Title: Shikimate 3-phosphate

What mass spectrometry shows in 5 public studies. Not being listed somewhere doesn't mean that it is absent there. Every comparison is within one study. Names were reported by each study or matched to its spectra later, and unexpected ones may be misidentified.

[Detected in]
cultured cells (Saccharomyces cerevisiae) [2 studies]
MIA PaCa-2 cells (Homo sapiens) [1 study]
infected red blood cells (Plasmodium falciparum with Homo sapiens) [1 study]

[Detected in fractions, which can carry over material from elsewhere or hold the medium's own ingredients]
culture medium (Mus musculus) [1 study]

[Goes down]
met6 knockout Saccharomyces cerevisiae CEN.PK cells; 2 h methionine removal vs 0 h (methionine-supplemented): 9.2× (n=3)
SAM1 SAM2 double-knockout Saccharomyces cerevisiae cells (CEN.PK); 4 h after SAM withdrawal vs 0 h: 8.6× (n=3)